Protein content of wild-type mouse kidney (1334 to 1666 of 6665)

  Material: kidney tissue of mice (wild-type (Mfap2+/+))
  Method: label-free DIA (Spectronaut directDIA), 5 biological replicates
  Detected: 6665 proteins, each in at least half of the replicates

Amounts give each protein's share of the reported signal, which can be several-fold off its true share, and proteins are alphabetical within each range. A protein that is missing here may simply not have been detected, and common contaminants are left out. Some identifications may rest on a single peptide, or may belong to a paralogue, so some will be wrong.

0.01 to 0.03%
  Aars1 Alanine--tRNA ligase, cytoplasmic [Q8BGQ7]
  Aarsd1 Alanyl-tRNA editing protein Aarsd1 [Q3THG9]
  Abcb6 ATP-binding cassette sub-family B member 6 [Q9DC29]
  Abce1 ATP-binding cassette sub-family E member 1 [P61222]
  Abcf2 ATP-binding cassette sub-family F member 2 [Q99LE6]
  Abhd3 Phospholipase ABHD3 [Q91ZH7]
  Acbd5 Acyl-CoA-binding domain-containing protein 5 [Q5XG73]
  Acin1 Apoptotic chromatin condensation inducer in the nucleus [Q9JIX8]
  Acss3 Acyl-CoA synthetase short-chain family member 3, mitochondrial [Q14DH7]
  Acyp2 Acylphosphatase-2 [P56375]
  Adsl Adenylosuccinate lyase [P54822]
  Akr1b8 Aldose reductase-related protein 2 [P45377]
  Akr1e2 1,5-anhydro-D-fructose reductase [Q9DCT1]
  Ap1m1 AP-1 complex subunit mu-1 [P35585]
  Ap2s1 AP-2 complex subunit sigma [P62743]
  Apex1 DNA repair nuclease/redox regulator APEX1 [P28352]
  Apmap Adipocyte plasma membrane-associated protein [Q9D7N9]
  Arhgef16 Rho guanine nucleotide exchange factor 16 [Q3U5C8]
  Arl8a ADP-ribosylation factor-like protein 8A [Q8VEH3]
  Arpp19 cAMP-regulated phosphoprotein 19 [P56212]
  As3mt Arsenite methyltransferase [Q91WU5]
  Asah1 Acid ceramidase [Q9WV54]
  Asph Aspartyl/asparaginyl beta-hydroxylase [Q8BSY0]
  Atl3 Atlastin-3 [Q91YH5]
  Atp6v1g3 V-type proton ATPase subunit G 3 [Q8BMC1]
  Bckdha 2-oxoisovalerate dehydrogenase subunit alpha, mitochondrial [P50136]
  Bckdk Branched-chain alpha-ketoacid dehydrogenase kinase [O55028]
  Bola1 BolA-like protein 1 [Q9D8S9]
  Btf3l4 Transcription factor BTF3 homolog 4 [Q9CQH7]
  C2cd2l Phospholipid transfer protein C2CD2L [Q80X80]
  Cacybp Calcyclin-binding protein [Q9CXW3]
  Camp Cathelicidin antimicrobial peptide [P51437]
  Caprin1 Caprin-1 [Q60865]
  Cask Peripheral plasma membrane protein CASK [O70589]
  Casp3 Caspase-3 [P70677]
  Cbr4 3-oxoacyl-[acyl-carrier-protein] reductase [Q91VT4]
  Ccdc47 PAT complex subunit CCDC47 [Q9D024]
  Cd36 Platelet glycoprotein 4 [Q08857]
  Chchd4 Mitochondrial intermembrane space import and assembly protein 40 [Q8VEA4]
  Chd4 Chromodomain-helicase-DNA-binding protein 4 [Q6PDQ2]
  Cisd2 CDGSH iron-sulfur domain-containing protein 2 [Q9CQB5]
  Clpx ATP-dependent clpX-like chaperone, mitochondrial [Q9JHS4]
  Col15a1 Collagen alpha-1(XV) chain [O35206]
  Cops3 COP9 signalosome complex subunit 3 [O88543]
  Cops8 COP9 signalosome complex subunit 8 [Q8VBV7]
  Coq7 NADPH-dependent 3-demethoxyubiquinone 3-hydroxylase, mitochondrial [P97478]
  Coro1c Coronin-1C [Q9WUM4]
  Cox20 Cytochrome c oxidase assembly protein COX20, mitochondrial [Q9D7J4]
  Cox7c Cytochrome c oxidase subunit 7C, mitochondrial [P17665]
  Cpne1 Copine-1 [Q8C166]
  Cpsf2 Cleavage and polyadenylation specificity factor subunit 2 [O35218]
  Cpt1b Carnitine O-palmitoyltransferase 1, muscle isoform [Q924X2]
  Crkl Crk-like protein [P47941]
  Ctnnb1 Catenin beta-1 [Q02248]
  Cttn Src substrate cortactin [Q60598]
  Cutc Copper homeostasis protein cutC homolog [Q9D8X1]
  Cyp27a1 Sterol 26-hydroxylase, mitochondrial [Q9DBG1]
  Dbnl Drebrin-like protein [Q62418]
  Dhrs7b Dehydrogenase/reductase SDR family member 7B [Q99J47]
  Dlg1 Disks large homolog 1 [Q811D0]
  Dnaja1 DnaJ homolog subfamily A member 1 [P63037]
  Dnajc11 DnaJ homolog subfamily C member 11 [Q5U458]
  Drg1 Developmentally-regulated GTP-binding protein 1 [P32233]
  Dtymk Thymidylate kinase [P97930]
  Dusp3 Dual specificity protein phosphatase 3 [Q9D7X3]
  Dync2h1 Cytoplasmic dynein 2 heavy chain 1 [Q45VK7]
  Dysf Dysferlin [Q9ESD7]
  Ebp 3-beta-hydroxysteroid-Delta(8),Delta(7)-isomerase [P70245]
  Eea1 Early endosome antigen 1 [Q8BL66]
  Eif3a Eukaryotic translation initiation factor 3 subunit A [P23116]
  Eif3g Eukaryotic translation initiation factor 3 subunit G [Q9Z1D1]
  Eif3m Eukaryotic translation initiation factor 3 subunit M [Q99JX4]
  Eif4e Eukaryotic translation initiation factor 4E [P63073]
  Eif5 Eukaryotic translation initiation factor 5 [P59325]
  Emc1 ER membrane protein complex subunit 1 [Q8C7X2]
  Eps15l1 Epidermal growth factor receptor substrate 15-like 1 [Q60902]
  Erh Enhancer of rudimentary homolog [P84089]
  Espl1 Separin [P60330]
  F11r Junctional adhesion molecule A [O88792]
  Far1 Fatty acyl-CoA reductase 1 [Q922J9]
  Fggy FGGY carbohydrate kinase domain-containing protein [A2AJL3]
  Flt1 Vascular endothelial growth factor receptor 1 [P35969]
  Galnt7 N-acetylgalactosaminyltransferase 7 [Q80VA0]
  Gart Trifunctional purine biosynthetic protein adenosine-3 [Q64737]
  Gcat 2-amino-3-ketobutyrate coenzyme A ligase, mitochondrial [O88986]
  Ggct Gamma-glutamylcyclotransferase [Q9D7X8]
  Gimap4 GTPase IMAP family member 4 [Q99JY3]
  Glb1 Beta-galactosidase [P23780]
  Gnl1 Guanine nucleotide-binding protein-like 1 [P36916]
  Gpd1l Glycerol-3-phosphate dehydrogenase 1-like protein [Q3ULJ0]
  Guk1 Guanylate kinase [Q64520]
  Hbb-y Hemoglobin subunit epsilon-Y2 [P02104]
  Hip1 Huntingtin-interacting protein 1 [Q8VD75]
  Hm13 Signal peptide peptidase [Q9D8V0]
  Hnrnpf Heterogeneous nuclear ribonucleoprotein F [Q9Z2X1]
  Hpcal1 Hippocalcin-like protein 1 [P62748]
  Hras GTPase HRas [Q61411]
  Hrg Histidine-rich glycoprotein [Q9ESB3]
  Hsd17b12 Very-long-chain 3-oxoacyl-CoA reductase [O70503]
  Hsdl2 Hydroxysteroid dehydrogenase-like protein 2 [Q2TPA8]
  Hspa14 Heat shock 70 kDa protein 14 [Q99M31]
  Hspa1l Heat shock 70 kDa protein 1-like [P16627]
  Hspa4l Heat shock 70 kDa protein 4L [P48722]
  Huwe1 E3 ubiquitin-protein ligase HUWE1 [Q7TMY8]
  Icam1 Intercellular adhesion molecule 1 [P13597]
  Ifitm2 Interferon-induced transmembrane protein 2 [Q99J93]
  Ilf2 Interleukin enhancer-binding factor 2 [Q9CXY6]
  Ilvbl 2-hydroxyacyl-CoA lyase 2 [Q8BU33]
  Impdh2 Inosine-5'-monophosphate dehydrogenase 2 [P24547]
  Itih2 Inter-alpha-trypsin inhibitor heavy chain H2 [Q61703]
  Itm2b Integral membrane protein 2B [O89051]
  Klc4 Kinesin light chain 4 [Q9DBS5]
  Kpna3 Importin subunit alpha-4 [O35344]
  Lactb Serine beta-lactamase-like protein LACTB, mitochondrial [Q9EP89]
  Lamtor4 Ragulator complex protein LAMTOR4 [Q8CF66]
  Lima1 LIM domain and actin-binding protein 1 [Q9ERG0]
  Lnpep Leucyl-cystinyl aminopeptidase [Q8C129]
  Luc7l2 Putative RNA-binding protein Luc7-like 2 [Q7TNC4]
  Lum Lumican [P51885]
  Lyrm4 LYR motif-containing protein 4 [Q8K215]
  Mars1 Methionine--tRNA ligase, cytoplasmic [Q68FL6]
  Mcee Methylmalonyl-CoA epimerase, mitochondrial [Q9D1I5]
  Mdp1 Magnesium-dependent phosphatase 1 [Q9D967]
  Mff Mitochondrial fission factor [Q6PCP5]
  Mindy1 Ubiquitin carboxyl-terminal hydrolase MINDY-1 [Q76LS9]
  Mmaa Methylmalonic aciduria type A homolog, mitochondrial [Q8C7H1]
  Mogat1 2-acylglycerol O-acyltransferase 1 [Q91ZV4]
  Mrpl11 Large ribosomal subunit protein uL11m [Q9CQF0]
  Mrpl23 Large ribosomal subunit protein uL23m [O35972]
  Mrps33 Small ribosomal subunit protein mS33 [Q9D2R8]
  Mrps35 Small ribosomal subunit protein mS35 [Q8BJZ4]
  Mrps5 Small ribosomal subunit protein uS5m [Q99N87]
  Mtpap Poly(A) RNA polymerase, mitochondrial [Q9D0D3]
  Mtpn Myotrophin [P62774]
  Mvd Diphosphomevalonate decarboxylase [Q99JF5]
  Myo18a Unconventional myosin-XVIIIa [Q9JMH9]
  Nagk N-acetyl-D-glucosamine kinase [Q9QZ08]
  Nans N-acetylneuraminate-9-phosphate synthase [Q99J77]
  Nat2 Arylamine N-acetyltransferase 2 [P50295]
  Nat8f3 N-acetyltransferase family 8 member 3 [Q9JIY8]
  Ncln BOS complex subunit NCLN [Q8VCM8]
  Ndufa6 NADH dehydrogenase [ubiquinone] 1 alpha subcomplex subunit 6 [Q9CQZ5]
  Ndufb1 NADH dehydrogenase [ubiquinone] 1 beta subcomplex subunit 1 [P0DN34]
  Ndufv3 NADH dehydrogenase [ubiquinone] flavoprotein 3, mitochondrial [Q8BK30]
  Neu1 Sialidase-1 [O35657]
  Nherf2 Na(+)/H(+) exchange regulatory cofactor NHE-RF2 [Q9JHL1]
  Niban1 Protein Niban 1 [Q3UW53]
  Nln Neurolysin, mitochondrial [Q91YP2]
  Nsf Vesicle-fusing ATPase [P46460]
  Nt5c 5'(3')-deoxyribonucleotidase, cytosolic type [Q9JM14]
  Nudt5 ADP-sugar pyrophosphatase [Q9JKX6]
  Oga Protein O-GlcNAcase [Q9EQQ9]
  Ola1 Obg-like ATPase 1 [Q9CZ30]
  Pals1 Protein PALS1 [Q9JLB2]
  Pcyt2 Ethanolamine-phosphate cytidylyltransferase [Q922E4]
  Pdap1 28 kDa heat- and acid-stable phosphoprotein [Q3UHX2]
  Pdk3 [Pyruvate dehydrogenase (acetyl-transferring)] kinase isozyme 3, mitochondrial [Q922H2]
  Pdk4 [Pyruvate dehydrogenase (acetyl-transferring)] kinase isozyme 4, mitochondrial [O70571]
  Pfas Phosphoribosylformylglycinamidine synthase [Q5SUR0]
  Pfdn6 Prefoldin subunit 6 [Q03958]
  Pfn2 Profilin-2 [Q9JJV2]
  Pi4ka Phosphatidylinositol 4-kinase alpha [E9Q3L2]
  Pitpna Phosphatidylinositol transfer protein alpha isoform [P53810]
  Plvap Plasmalemma vesicle-associated protein [Q91VC4]
  Plxnb2 Plexin-B2 [B2RXS4]
  Ppic Peptidyl-prolyl cis-trans isomerase C [P30412]
  Prep Prolyl endopeptidase [Q9QUR6]
  Prkar2a cAMP-dependent protein kinase type II-alpha regulatory subunit [P12367]
  Prkg2 cGMP-dependent protein kinase 2 [Q61410]
  Prmt1 Protein arginine N-methyltransferase 1 [Q9JIF0]
  Prpf8 Pre-mRNA-processing-splicing factor 8 [Q99PV0]
  Prps2 Ribose-phosphate pyrophosphokinase 2 [Q9CS42]
  Psmd5 26S proteasome non-ATPase regulatory subunit 5 [Q8BJY1]
  Psme2 Proteasome activator complex subunit 2 [P97372]
  Ptcd3 Small ribosomal subunit protein mS39 [Q14C51]
  Ptges2 Prostaglandin E synthase 2 [Q8BWM0]
  Ptpa Serine/threonine-protein phosphatase 2A activator [P58389]
  Ptpn23 Tyrosine-protein phosphatase non-receptor type 23 [Q6PB44]
  Pura Transcriptional activator protein Pur-alpha [P42669]
  Pyroxd2 Pyridine nucleotide-disulfide oxidoreductase domain-containing protein 2 [Q3U4I7]
  Rab6b Ras-related protein Rab-6B [P61294]
  Rangap1 Ran GTPase-activating protein 1 [P46061]
  Rbm47 RNA-binding protein 47 [Q91WT8]
  Rcn2 Reticulocalbin-2 [Q8BP92]
  Rhoa Transforming protein RhoA [Q9QUI0]
  Rmdn1 Regulator of microtubule dynamics protein 1 [Q9DCV4]
  Rmdn3 Regulator of microtubule dynamics protein 3 [Q3UJU9]
  Rpl29 Large ribosomal subunit protein eL29 [P47915]
  Rps15a Small ribosomal subunit protein uS8 [P62245]
  Rps24 Small ribosomal subunit protein eS24 [P62849]
  Rps27 Small ribosomal subunit protein eS27 [Q6ZWU9]
  Rtcb RNA-splicing ligase RtcB homolog [Q99LF4]
  Scyl2 SCY1-like protein 2 [Q8CFE4]
  Sec22b Vesicle-trafficking protein SEC22b [O08547]
  Sec23a Protein transport protein Sec23A [Q01405]
  Sec23b Protein transport protein Sec23B [Q9D662]
  Sec61a1 Protein transport protein Sec61 subunit alpha isoform 1 [P61620]
  Sf1 Splicing factor 1 [Q64213]
  Sf3a1 Splicing factor 3A subunit 1 [Q8K4Z5]
  Sf3b1 Splicing factor 3B subunit 1 [Q99NB9]
  Sf3b3 Splicing factor 3B subunit 3 [Q921M3]
  Sfn 14-3-3 protein sigma [O70456]
  Sh3bgrl Adapter Sh3bgrl [Q9JJU8]
  Sigirr Single Ig IL-1-related receptor [Q9JLZ8]
  Slc13a3 Na(+)/dicarboxylate cotransporter 3 [Q91Y63]
  Slc25a51 Mitochondrial nicotinamide adenine dinucleotide transporter SLC25A51 [Q5HZI9]
  Slc26a1 Sulfate anion transporter 1 [P58735]
  Slc34a1 Sodium-dependent phosphate transport protein 2A [Q60825]
  Snap23 Synaptosomal-associated protein 23 [O09044]
  Snx2 Sorting nexin-2 [Q9CWK8]
  Snx4 Sorting nexin-4 [Q91YJ2]
  Son Protein SON [Q9QX47]
  Spag9 C-Jun-amino-terminal kinase-interacting protein 4 [Q58A65]
  Stat3 Signal transducer and activator of transcription 3 [P42227]
  Stip1 Stress-induced-phosphoprotein 1 [Q60864]
  Stk24 Serine/threonine-protein kinase 24 [Q99KH8]
  Strip1 Striatin-interacting protein 1 [Q8C079]
  Stxbp2 Syntaxin-binding protein 2 [Q64324]
  Sugt1 Protein SGT1 homolog [Q9CX34]
  Syncrip Heterogeneous nuclear ribonucleoprotein Q [Q7TMK9]
  Tars1 Threonine--tRNA ligase 1, cytoplasmic [Q9D0R2]
  Tfam Transcription factor A, mitochondrial [P40630]
  Tgoln1 Trans-Golgi network integral membrane protein 1 [Q62313]
  Timm44 Mitochondrial import inner membrane translocase subunit TIM44 [O35857]
  Timm8b Mitochondrial import inner membrane translocase subunit Tim8 B [P62077]
  Tmem160 Transmembrane protein 160 [Q9D938]
  Tmem205 Transmembrane protein 205 [Q91XE8]
  Tmem256 Transmembrane protein 256 [Q5F285]
  Tmem33 Transmembrane protein 33 [Q9CR67]
  Tmsb10 Thymosin beta-10 [Q6ZWY8]
  Tomm7 Mitochondrial import receptor subunit TOM7 homolog [Q9D173]
  Tomm70 Mitochondrial import receptor subunit TOM70 [Q9CZW5]
  Trpv4 Transient receptor potential cation channel subfamily V member 4 [Q9EPK8]
  Tsfm Elongation factor Ts, mitochondrial [Q9CZR8]
  Tsg101 Tumor susceptibility gene 101 protein [Q61187]
  Ttr Transthyretin [P07309]
  Txndc12 Thioredoxin domain-containing protein 12 [Q9CQU0]
  Ube2v1 Ubiquitin-conjugating enzyme E2 variant 1 [Q9CZY3]
  Upf1 Regulator of nonsense transcripts 1 [Q9EPU0]
  Ush1c Harmonin [Q9ES64]
  Vps25 Vacuolar protein-sorting-associated protein 25 [Q9CQ80]
  Vps4b Vacuolar protein sorting-associated protein 4B [P46467]
  Xpo7 Exportin-7 [Q9EPK7]
  Yars1 Tyrosine--tRNA ligase, cytoplasmic [Q91WQ3]
  Yme1l1 ATP-dependent zinc metalloprotease YME1L1 [O88967]
  Znf207 BUB3-interacting and GLEBS motif-containing protein ZNF207 [Q9JMD0]

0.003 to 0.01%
  Abcf1 ATP-binding cassette sub-family F member 1 [Q6P542]
  Acbd3 Golgi resident protein GCP60 [Q8BMP6]
  Adss2 Adenylosuccinate synthetase isozyme 2 [P46664]
  Agpat3 1-acyl-sn-glycerol-3-phosphate acyltransferase gamma [Q9D517]
  Ahsa1 Activator of 90 kDa heat shock protein ATPase homolog 1 [Q8BK64]
  Aoc3 Amine oxidase [copper-containing] 3 [O70423]
  Apip Methylthioribulose-1-phosphate dehydratase [Q9WVQ5]
  Apoa2 Apolipoprotein A-II [P09813]
  Apoh Beta-2-glycoprotein 1 [Q01339]
  Arf2 ADP-ribosylation factor 2 [Q8BSL7]
  Birc6 Dual E2 ubiquitin-conjugating enzyme/E3 ubiquitin-protein ligase BIRC6 [O88738]
  Bub3 Mitotic checkpoint protein BUB3 [Q9WVA3]
  Ca5b Carbonic anhydrase 5B, mitochondrial [Q9QZA0]
  Capn1 Calpain-1 catalytic subunit [O35350]
  Cd2ap CD2-associated protein [Q9JLQ0]
  Cfh Complement factor H [P06909]
  Cfl2 Cofilin-2 [P45591]
  Ckb Creatine kinase B-type [Q04447]
  Cltb Clathrin light chain B [Q6IRU5]
  Cobll1 Cordon-bleu protein-like 1 [Q3UMF0]
  Cops2 COP9 signalosome complex subunit 2 [P61202]
  Ddx21 Nucleolar RNA helicase 2 [Q9JIK5]
  Dennd10 DENN domain-containing protein 10 [Q9D8N2]
  Dmac1 Distal membrane-arm assembly complex protein 1 [Q9CQ00]
  Ehd2 EH domain-containing protein 2 [Q8BH64]
  Eloc Elongin-C [P83940]
  Emc3 ER membrane protein complex subunit 3 [Q99KI3]
  Eps8 Epidermal growth factor receptor kinase substrate 8 [Q08509]
  Fdxr NADPH:adrenodoxin oxidoreductase, mitochondrial [Q61578]
  Fkbp2 Peptidyl-prolyl cis-trans isomerase FKBP2 [P45878]
  Fn1 Fibronectin [P11276]
  Gnpda1 Glucosamine-6-phosphate deaminase 1 [O88958]
  Gys1 Glycogen [starch] synthase, muscle [Q9Z1E4]
  Hmgb2 High mobility group protein B2 [P30681]
  Hmgcs1 Hydroxymethylglutaryl-CoA synthase, cytoplasmic [Q8JZK9]
  Iars1 Isoleucine--tRNA ligase, cytoplasmic [Q8BU30]
  Igbp1 Immunoglobulin-binding protein 1 [Q61249]
  Lman1 Protein ERGIC-53 [Q9D0F3]
  Lyz2 Lysozyme C-2 [P08905]
  Macroh2a1 Core histone macro-H2A.1 [Q9QZQ8]
  Maip1 m-AAA protease-interacting protein 1, mitochondrial [Q8BHE8]
  Mcur1 Mitochondrial calcium uniporter regulator 1 [Q9CXD6]
  Mien1 Migration and invasion enhancer 1 [Q9CQ86]
  Mnat1 CDK-activating kinase assembly factor MAT1 [P51949]
  Mrpl39 Large ribosomal subunit protein mL39 [Q9JKF7]
  Msh2 DNA mismatch repair protein Msh2 [P43247]
  Ncstn Nicastrin [P57716]
  Pafah2 Platelet-activating factor acetylhydrolase 2, cytoplasmic [Q8VDG7]
  Pakap PALM2-AKAP2 fusion protein [O54931]
  Pdcd5 Programmed cell death protein 5 [P56812]
  Phyh Phytanoyl-CoA dioxygenase, peroxisomal [O35386]
  Ppm1h Protein phosphatase 1H [Q3UYC0]
  Ppp6r3 Serine/threonine-protein phosphatase 6 regulatory subunit 3 [Q922D4]
  Prpsap2 Phosphoribosyl pyrophosphate synthase-associated protein 2 [Q8R574]
  Psat1 Phosphoserine aminotransferase [Q99K85]
  Qki KH domain-containing RNA-binding protein QKI [Q9QYS9]
  Rab5b Ras-related protein Rab-5B [P61021]
  Rabgap1l Rab GTPase-activating protein 1-like [A6H6A9]
  Rars1 Arginine--tRNA ligase, cytoplasmic [Q9D0I9]
  Rbpms RNA-binding protein with multiple splicing [Q9WVB0]
  Rhog Rho-related GTP-binding protein RhoG [P84096]
  Rock2 Rho-associated protein kinase 2 [P70336]
  Rps6ka1 Ribosomal protein S6 kinase alpha-1 [P18653]
  Rufy3 Protein RUFY3 [Q9D394]
  Saraf Store-operated calcium entry-associated regulatory factor [Q8R3Q0]
  Sdhc Succinate dehydrogenase cytochrome b560 subunit, mitochondrial [Q9CZB0]
  Sec23ip SEC23-interacting protein [Q6NZC7]
  Shmt1 Serine hydroxymethyltransferase, cytosolic [P50431]
  Slc25a22 Mitochondrial glutamate carrier 1 [Q9D6M3]
  Slc5a10 Sodium/mannose cotransporter SLC5A10 [Q5SWY8]
  Snrpa U1 small nuclear ribonucleoprotein A [Q62189]
  Snrpf Small nuclear ribonucleoprotein F [P62307]
  Srprb Signal recognition particle receptor subunit beta [P47758]
  Stam Signal transducing adapter molecule 1 [P70297]
  Tacstd2 Tumor-associated calcium signal transducer 2 [Q8BGV3]
  Tmem126a Transmembrane protein 126A [Q9D8Y1]
  Tmem254 Transmembrane protein 254 [P0DN89]
  Tmx1 Thioredoxin-related transmembrane protein 1 [Q8VBT0]
  Tns3 Tensin-3 [Q5SSZ5]
  Tom1l2 TOM1-like protein 2 [Q5SRX1]
  Tsnax Translin-associated protein X [Q9QZE7]
  Txndc5 Thioredoxin domain-containing protein 5 [Q91W90]
  Ufm1 Ubiquitin-fold modifier 1 [P61961]
  Ugt2b17 UDP-glucuronosyltransferase 2B17 [P17717]
  Usp10 Ubiquitin carboxyl-terminal hydrolase 10 [P52479]
  Wasf2 Actin-binding protein WASF2 [Q8BH43]
  Xrn2 5'-3' exoribonuclease 2 [Q9DBR1]